**B4DNX8 (cDNA FLJ60744, moderately similar to B-cell lymphoma 9 protein) in Homo sapiens**

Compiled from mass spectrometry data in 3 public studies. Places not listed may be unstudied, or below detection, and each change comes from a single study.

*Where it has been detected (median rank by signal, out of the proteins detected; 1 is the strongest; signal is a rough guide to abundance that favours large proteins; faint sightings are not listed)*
- SEM cells	#3900 of 8100 (1 study)
- SH-SY5Y cells	#5600 of 8700 (1 study)

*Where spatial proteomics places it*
- nucleus	HEK293 cells